**Putative hydrolase DDAH2 (DDAH2) in Homo sapiens (entries 1 to 264 of 1059)**

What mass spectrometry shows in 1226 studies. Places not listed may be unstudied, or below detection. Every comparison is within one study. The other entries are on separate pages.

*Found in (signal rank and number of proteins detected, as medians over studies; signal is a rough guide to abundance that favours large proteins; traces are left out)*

- brain organoids (Homo sapiens with Oropouche virus)	rank 71 of 5200 (1 study)
- medulloblastoma tumor	rank 93 of 8300 (1 study)
- dorsal subventricular zone	rank 36 of 770 (1 study)
- medulloblastoma	rank 120 of 7700 (2 studies, 85 to 160)
- lateral ganglionic eminence	rank 44 of 770 (1 study)
- pluripotent stem cell-derived neurons	rank 100 of 4100 (1 study)
- striatum	rank 55 of 840 (1 study)
- medial ganglionic eminence	rank 55 of 760 (1 study)
- iPSC-derived midbrain dopaminergic neurons	rank 170 of 6800 (2 studies, 87 to 240)
- cerebellar white matter	rank 68 of 890 (1 study)
- cerebellar cortex	rank 68 of 790 (1 study)
- frontal lobe	rank 140 of 3000 (1 study)
- telencephalic organoids	rank 200 of 5900 (1 study)
- subplate	rank 76 of 830 (1 study)
- iPSC-derived dopaminergic neurons	rank 250 of 8800 (1 study)
- cortical plate	rank 150 of 2600 (1 study)
- skin mast cells	rank 160 of 2900 (1 study)
- adipose tissue mast cells	rank 180 of 3000 (1 study)
- double-positive cells	rank 250 of 5800 (1 study)
- meningioma	rank 110 of 1100 (3 studies, 37 to 360)
- neurons	rank 270 of 5800 (1 study)
- mobilized peripheral blood CD34+ cells	rank 340 of 8300 (1 study)
- brainstem organoids	rank 210 of 3000 (1 study)
- endometrium	rank 240 of 4000 (1 study)
- neural stem cells	rank 360 of 8400 (2 studies, 340 to 390)
- aortic valve	rank 250 of 3800 (1 study)
- neural progenitor cells	rank 330 of 6500 (4 studies, 230 to 550)
- skin-derived mast cells	rank 260 of 4100 (1 study)
- iPSC-derived midbrain progenitor cells	rank 340 of 6700 (1 study)
- induced neurons	rank 320 of 5900 (5 studies, 81 to 820)
- cortical organoids	rank 300 of 4800 (5 studies, 220 to 1000)
- cerebral organoids	rank 320 of 5400 (9 studies, middle half 190 to 450)
- trigeminal ganglion	rank 210 of 2300 (1 study)
- Hep3B2.1-7 cells	rank 380 of 6600 (1 study)
- embryoid bodies	rank 400 of 7200 (1 study)
- cortical neurons	rank 220 of 2200 (1 study)
- lentoid bodies	rank 460 of 8700 (1 study)
- stem cell-derived islets	rank 340 of 4700 (1 study)
- teratoma	rank 290 of 3400 (1 study)
- kidney organoids	rank 320 of 3800 (2 studies, 110 to 520)
- skin epidermis	rank 79 of 240 (1 study)
- IMR-90 cells	rank 450 of 7500 (1 study)
- spinal cord	rank 150 of 820 (1 study)
- mitral valve	rank 230 of 1900 (2 studies, 160 to 310)
- skeletal muscle organoids	rank 170 of 920 (1 study)
- motor cortex	rank 310 of 3000 (1 study)
- medulla oblongata	rank 300 of 2900 (1 study)
- neural stem cell spheroids	rank 300 of 2600 (1 study)
- CD34+ hematopoietic stem/progenitor cells	rank 500 of 7000 (1 study)
- iPSC-derived podocytes	rank 350 of 3400 (1 study)
- retina	rank 390 of 4100 (2 studies, 300 to 490)
- synovial membrane	rank 520 of 7000 (1 study)
- dermis	rank 300 of 2300 (3 studies, 270 to 700)
- prostate	rank 320 of 2500 (4 studies, 260 to 1400)
- seminal vesicle	rank 270 of 1800 (1 study)
- subcutaneous adipose tissue	rank 350 of 3100 (4 studies, 200 to 470)
- MUTZ-3 cells	rank 410 of 4200 (1 study)
- synovial fibroblasts	rank 410 of 4100 (2 studies, 300 to 520)
- ovary	rank 390 of 3600 (2 studies, 280 to 490)
- SU-DIPGXIII cells	rank 330 of 2600 (1 study)
- mammary xenograft tumor (Homo sapiens with Mus musculus)	rank 600 of 8100 (1 study)
- pancreatic stroma	rank 310 of 2000 (1 study)
- colon submucosa/wall	rank 380 of 3000 (1 study)
- jejunal mucosa	rank 570 of 6400 (1 study)
- femoral artery	rank 430 of 3600 (1 study)
- liver perfusate	rank 96 of 170 (1 study)
- mammary gland	rank 230 of 950 (1 study)
- leukemic stem/progenitor cells	rank 660 of 7800 (1 study)
- bone marrow mesenchymal progenitor cells	rank 440 of 3500 (1 study)
- T-ALL cells	rank 650 of 7500 (1 study)
- pancreatic duct-like organoids	rank 540 of 5200 (2 studies, 280 to 800)
- anterior lens capsule	rank 560 of 5500 (1 study)
- differentiated neural progenitor cells	rank 590 of 5900 (1 study)
- hippocampal graft (Homo sapiens with Mus musculus)	rank 680 of 7600 (1 study)
- ventricular zone	rank 400 of 2600 (1 study)
- visceral adipose tissue	rank 380 of 2300 (3 studies, 190 to 390)
- blood outgrowth endothelial cells	rank 730 of 8300 (1 study)
- KURAMOCHI cells	rank 570 of 5100 (1 study)
- LGG275 astrocytoma cells	rank 590 of 5300 (1 study)
- anus	rank 410 of 2600 (1 study)
- endothelial colony forming cells	rank 740 of 8300 (1 study)
- lung microvascular endothelial cells	rank 550 of 4600 (1 study)
- differentiated neurons	rank 470 of 3200 (1 study)
- carotid artery	rank 380 of 2200 (1 study)
- breast	rank 430 of 2600 (5 studies, 220 to 900)
- pancreatic tumor	rank 600 of 5100 (4 studies, 560 to 1100)
- dental pulp	rank 250 of 870 (1 study)
- ovarian tumor	rank 730 of 7300 (3 studies, 580 to 1400)
- coronary artery	rank 260 of 880 (1 study)
- cardiac endothelial cells	rank 800 of 8400 (1 study)
- peripheral blood leukocytes	rank 560 of 4100 (1 study)
- brain	rank 600 of 4700 (5 studies, 310 to 880)
- SW1990 cells	rank 740 of 7000 (1 study)
- OVSAHO cells	rank 620 of 5000 (1 study)
- lung endothelial cells	rank 810 of 8500 (1 study)
- brown adipocytes	rank 490 of 3100 (1 study)
- temporal artery	rank 580 of 4200 (1 study)
- infrarenal aorta	rank 430 of 2300 (1 study)
- tonsil	rank 540 of 3600 (2 studies, 340 to 740)
- SNU-423 cells	rank 730 of 6600 (1 study)
- iPSC-derived neural cells	rank 820 of 8300 (1 study)
- iPSC-derived skeletal muscle cells	rank 310 of 1200 (1 study)
- epiretinal membrane	rank 310 of 1200 (1 study)
- hepatic progenitor cells	rank 530 of 3400 (1 study)
- CaOV3 cells	rank 650 of 5000 (1 study)
- bone marrow mesenchymal stromal cells	rank 640 of 4800 (2 studies, 480 to 800)
- colorectal adenoma	rank 670 of 5200 (2 studies, 470 to 870)
- kidney endothelial cells	rank 860 of 8500 (1 study)
- colon mucosa	rank 570 of 3700 (4 studies, 430 to 890)
- MAST109 cells	rank 880 of 8700 (1 study)
- glomerulus	rank 400 of 1800 (5 studies, 350 to 620)
- HUVEC	rank 730 of 6000 (7 studies, 640 to 1700)
- liver endothelial cells	rank 870 of 8400 (1 study)
- sural nerve	rank 290 of 920 (1 study)
- bronchoalveolar lavage fluid	rank 410 of 1800 (3 studies, 330 to 3100)
- tumor	rank 750 of 6200 (1 study)
- iPSC-derived neurons	rank 790 of 6800 (6 studies, 270 to 1500)
- left ventricle	rank 680 of 5000 (5 studies, 680 to 1400)
- pancreatic neuroendocrine neoplasm	rank 810 of 7000 (1 study)
- lung	rank 520 of 2900 (10 studies, middle half 420 to 1200)
- differentiated SH-SY5Y cells	rank 350 of 1300 (1 study)
- perirhinal cortex	rank 680 of 4900 (1 study)
- thyroid gland	rank 620 of 4000 (3 studies, 530 to 1100)
- prostate cancer organoids	rank 830 of 7100 (1 study)
- myoblasts (Homo sapiens with Zika virus)	rank 570 of 3300 (1 study)
- urinary bladder	rank 680 of 4600 (1 study)
- skin tumor	rank 810 of 6500 (1 study)
- B cells	rank 670 of 4400 (2 studies, 570 to 760)
- iPSC-derived neuronal cells	rank 880 of 7600 (1 study)
- uterosacral ligament	rank 300 of 870 (1 study)
- carotid atherosclerotic plaque	rank 560 of 3000 (2 studies, 420 to 700)
- hESC-derived organoids	rank 860 of 7200 (1 study)
- SH-SY5Y cells	rank 860 of 7100 (16 studies, middle half 660 to 1400)
- iPSC-derived cortical neurons	rank 750 of 5500 (2 studies, 210 to 1300)
- semen	rank 430 of 1800 (1 study)
- lymph node perfusate	rank 390 of 1500 (1 study)
- entorhinal cortex	rank 710 of 4800 (1 study)
- substantia nigra	rank 720 of 4800 (3 studies, 710 to 820)
- brain endothelial cells	rank 950 of 8500 (1 study)
- stem cell-derived cerebral organoids	rank 770 of 5600 (1 study)
- CA1 region of hippocampus	rank 760 of 5300 (1 study)
- right atrial appendage	rank 650 of 3900 (1 study)
- neuroepithelial stem cells	rank 590 of 3200 (1 study)
- aortic endothelial cells	rank 820 of 6100 (2 studies, 690 to 940)
- olfactory mucosa	rank 600 of 3300 (1 study)
- cartilage chondrocytes	rank 580 of 3100 (1 study)
- right atrium	rank 760 of 5200 (2 studies, 570 to 950)
- brain microvascular endothelial cells	rank 730 of 4900 (5 studies, 560 to 1200)
- left ventricle myocardium	rank 550 of 2700 (3 studies, 380 to 1700)
- spleen	rank 610 of 3200 (1 study)
- left atrium	rank 790 of 5300 (1 study)
- hippocampus	rank 700 of 4200 (3 studies, 590 to 1300)
- right ventricle myocardium	rank 560 of 2600 (1 study)
- LP-1 cells	rank 1000 of 8100 (1 study)
- ovarian carcinoma	rank 740 of 4400 (1 study)
- skeletal muscle myotubes	rank 660 of 3400 (2 studies, 340 to 970)
- umbilical vein endothelial cells	rank 850 of 5400 (5 studies, 600 to 1400)
- olfactory bulb	rank 640 of 3000 (2 studies, 520 to 760)
- pancreatic tumor stroma	rank 510 of 1900 (1 study)
- MOLT-4 cells	rank 880 of 5600 (2 studies, 560 to 1200)
- thoracic aorta	rank 970 of 6800 (1 study)
- glomeruli	rank 470 of 1600 (3 studies, 440 to 490)
- BT40 cells	rank 810 of 4600 (1 study)
- placenta	rank 530 of 2000 (2 studies, 530 to 540)
- retinal pigment epithelium	rank 1000 of 7100 (1 study)
- prostate cancer cells	rank 1200 of 9600 (1 study)
- NCI-H2030 cells	rank 910 of 5600 (2 studies, 690 to 1100)
- white matter	rank 610 of 2600 (5 studies, 290 to 1800)
- OVCAR-8 cells	rank 940 of 6000 (3 studies, 870 to 1900)
- MDA-MB-468 cells	rank 910 of 5600 (5 studies, 860 to 2700)
- choroid plexus organoids	rank 970 of 6300 (1 study)
- meninges	rank 640 of 2800 (2 studies, 570 to 710)
- UT-7 cells	rank 940 of 5900 (1 study)
- iPSC-derived cardiac cells	rank 1000 of 6800 (1 study)
- kidney tubulointerstitium	rank 1000 of 6800 (1 study)
- intrahepatic cholangiocarcinoma cell lines	rank 640 of 2700 (1 study)
- adipocytes	rank 760 of 3700 (2 studies, 420 to 1100)
- liver metastasis	rank 1000 of 7000 (1 study)
- microglia	rank 1100 of 7200 (1 study)
- appendix	rank 570 of 2000 (1 study)
- IGROV1 cells	rank 910 of 5200 (1 study)
- urine	rank 420 of 1100 (11 studies, middle half 380 to 620)
- Panc-1 cells	rank 980 of 5900 (7 studies, 840 to 2400)
- coronary artery endothelial cells	rank 800 of 3900 (4 studies, 550 to 1200)
- peripheral nerve	rank 270 of 450 (1 study)
- tear fluid and conjunctival cells	rank 420 of 1100 (1 study)
- OPM-2 cells	rank 1200 of 8100 (1 study)
- amnion	rank 590 of 2100 (1 study)
- vertebra	rank 980 of 5700 (1 study)
- ReN-derived astrocytes	rank 630 of 2300 (1 study)
- skull	rank 850 of 4200 (2 studies, 820 to 880)
- cultured adipocytes	rank 1000 of 6000 (1 study)
- bile duct	rank 690 of 2800 (2 studies, 430 to 950)
- myoblasts	rank 680 of 2700 (2 studies, 540 to 820)
- pancreatic cancer cell lines	rank 790 of 3500 (1 study)
- high-grade glioma	rank 790 of 3500 (2 studies, 670 to 920)
- kidney tubules	rank 950 of 5000 (1 study)
- interventricular septum	rank 1000 of 5400 (1 study)
- hepatocyte-like cells	rank 780 of 3300 (1 study)
- inner limiting membrane	rank 350 of 670 (1 study)
- AGS cells	rank 990 of 5300 (3 studies, 650 to 1000)
- skin	rank 770 of 3200 (12 studies, middle half 400 to 1000)
- stem cell-derived cardiomyocyte aggregates	rank 860 of 4000 (1 study)
- EBC-1 cells	rank 960 of 5000 (2 studies, 830 to 1100)
- SW48 cells	rank 790 of 3400 (1 study)
- meibomian gland carcinoma cells	rank 840 of 3800 (1 study)
- brainstem	rank 870 of 4000 (1 study)
- dermal interstitial fluid	rank 490 of 1300 (1 study)
- lung adenocarcinoma cells	rank 1200 of 7100 (2 studies, 420 to 1900)
- SUIT-2.028 cells	rank 580 of 1700 (1 study)
- cancer-associated fibroblasts	rank 1100 of 6700 (2 studies, 770 to 1500)
- muscle-tendon tissue	rank 760 of 3000 (1 study)
- jejunal enterocytes	rank 1100 of 6200 (1 study)
- myotubes	rank 710 of 2500 (3 studies, 700 to 1000)
- primary hepatocytes	rank 1000 of 5400 (2 studies, 950 to 1100)
- thyroid	rank 620 of 1900 (3 studies, 400 to 820)
- lung tumor	rank 970 of 4700 (5 studies, 800 to 1400)
- middle temporal gyrus	rank 800 of 3200 (1 study)
- H1299 cells	rank 1200 of 7300 (3 studies, 720 to 1700)
- iPSC-derived cardiomyocytes	rank 1100 of 6000 (7 studies, 560 to 1400)
- bone marrow mesenchymal stem cells	rank 760 of 2900 (2 studies, 390 to 1100)
- coronary artery smooth muscle cells	rank 850 of 3600 (2 studies, 830 to 880)
- RS4;11 cells	rank 1100 of 5800 (1 study)
- AsPC-1 cells	rank 910 of 4000 (3 studies, 810 to 1300)
- MRC-5 cells (Homo sapiens with Simian adenovirus Y25 with Severe acute respiratory syndrome coronavirus 2)	rank 1100 of 5900 (1 study)
- Mast97 cells	rank 1300 of 8700 (1 study)
- testicular peritubular cells	rank 730 of 2600 (2 studies, 590 to 870)
- AC16 cells	rank 1200 of 6500 (2 studies, 1000 to 1300)
- mature scar	rank 540 of 1400 (1 study)
- adrenal gland	rank 1200 of 6300 (3 studies, 930 to 1400)
- skin fibroblasts	rank 930 of 4100 (9 studies, middle half 860 to 1200)
- KCNR cells	rank 1400 of 8700 (1 study)
- iris	rank 770 of 2800 (1 study)
- pancreatic β-like cell spheroids	rank 710 of 2400 (1 study)
- H4 cells	rank 1100 of 5100 (1 study)
- neural retina	rank 420 of 810 (1 study)
- gingival fibroblasts (Homo sapiens with Human alphaherpesvirus 1)	rank 1100 of 5200 (1 study)
- mesangial cells	rank 1200 of 6800 (1 study)
- exocrine pancreas parenchyma	rank 740 of 2500 (1 study)
- sweat	rank 450 of 920 (2 studies, 450 to 460)
- mature monocyte-derived dendritic cells	rank 920 of 3800 (1 study)
- iPSC-derived myoblasts	rank 1100 of 5700 (1 study)
- H9 embryonic stem cells	rank 1000 of 4600 (1 study)
- Huh7 cells (Homo sapiens with SARS coronavirus)	rank 1200 of 6500 (1 study)
- fibroblastic foci	rank 680 of 2000 (2 studies, 600 to 750)
- thymus	rank 840 of 3100 (1 study)
- induced hepatocytes	rank 1200 of 5900 (1 study)
- lymph node	rank 680 of 2000 (1 study)
- dermal lymphatic endothelial cells	rank 1000 of 4600 (1 study)
- IMR-32 cells	rank 860 of 3200 (1 study)
- sensorimotor cortex	rank 870 of 3200 (1 study)
- kidney	rank 830 of 3000 (7 studies, 360 to 1000)
- kidney cortex	rank 860 of 3100 (3 studies, 330 to 1400)
- breast tumor	rank 870 of 3200 (9 studies, middle half 580 to 1200)
- colon	rank 1000 of 4300 (9 studies, middle half 930 to 1000)
- astrocytes	rank 980 of 4000 (3 studies, 920 to 1500)
- jejunal enteroids	rank 1300 of 6700 (1 study)
- glioblastoma	rank 740 of 2300 (5 studies, 670 to 1100)
- epidermis	rank 800 of 2600 (1 study)
- BEAS-2B cells	rank 1100 of 5100 (2 studies, 890 to 1400)
- uterine fluid	rank 780 of 2400 (1 study)
- iPSC-derived retinal pigment epithelium	rank 1400 of 7600 (1 study)
- iPSC-derived neural stem cells (Homo sapiens with Dengue virus)	rank 610 of 1500 (1 study)
- ME-1 cells	rank 1200 of 5800 (1 study)